# Autonomous glycyl radical cofactor (grcA) in Klebsiella pneumoniae

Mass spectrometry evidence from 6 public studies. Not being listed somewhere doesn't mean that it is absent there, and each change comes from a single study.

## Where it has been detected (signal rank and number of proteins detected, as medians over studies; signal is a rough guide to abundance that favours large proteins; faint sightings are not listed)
- cultured cells  #58 of 1500 (6 studies, 9 to 180)

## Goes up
- PaDBS1R1-sensitive Klebsiella pneumoniae grown in LB medium; PaDBS1R1 (5.8 µmol/L) vs untreated, in sensitive strain: 2.1-fold (n=3)

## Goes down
- Klebsiella pneumoniae strain AJ055 bacterial cultures; human serum vs RPMI 1640 medium (2 h): 1.5-fold (n=6)
- PaDBS1R1-resistant Klebsiella pneumoniae grown in LB medium vs PaDBS1R1-sensitive Klebsiella pneumoniae grown in LB medium; resistant vs sensitive strain, both grown with 5.8 µmol/L PaDBS1R1: 1.6-fold (n=3)